## pcrA ATP-dependent DNA helicase in Staphylococcus aureus

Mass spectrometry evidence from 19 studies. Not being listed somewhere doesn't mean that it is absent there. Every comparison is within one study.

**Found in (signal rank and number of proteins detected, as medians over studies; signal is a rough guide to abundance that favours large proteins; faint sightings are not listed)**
• cultured cells — #580 of 1400 (18 studies, middle half 410 to 670)

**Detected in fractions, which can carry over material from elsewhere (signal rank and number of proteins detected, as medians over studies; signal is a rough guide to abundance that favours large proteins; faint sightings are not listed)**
• cultured cells, insoluble fraction — #140 of 600 (1 study)

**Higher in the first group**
• Staphylococcus aureus USA300 JE2 cultures in BHI broth | cefazolin (16 µg/mL) vs untreated | 1.7x (n=3)
• Staphylococcus aureus JE2 (MRSA) cultures grown on agar | growth in milk vs growth on BHI | 1.6x (n=5)
• Staphylococcus aureus JE2 (MRSA) cultures grown on agar | growth in milk vs growth on bovine serum | 4.6x (n=5)

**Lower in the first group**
• cells of Staphylococcus aureus USA300 LAC grown in TSB | 6 h vs 3 h of growth | 1.5x (n=4)
• cells of Staphylococcus aureus USA300 LAC grown in TSB | 16 h vs 3 h of growth | 2.6x (n=4)
• Staphylococcus aureus JE2 (MRSA) cultures grown on agar | growth on bovine serum vs growth on BHI | 2.6x (n=5)